# Chlorocebus sabaeus CRKL CRK like proto-oncogene, adaptor protein

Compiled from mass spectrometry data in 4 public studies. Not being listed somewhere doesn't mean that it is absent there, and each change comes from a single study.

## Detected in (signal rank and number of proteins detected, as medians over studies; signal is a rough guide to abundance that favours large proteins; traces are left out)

• Vero E6 cells — no. 1200 of 5100 (2 studies, 430 to 2000)
• COS-7 cells — no. 1900 of 7900 (1 study)
• Vero E6 cells (Chlorocebus sabaeus with Severe acute respiratory syndrome coronavirus 2) — no. 1400 of 4400 (3 studies, 390 to 1700)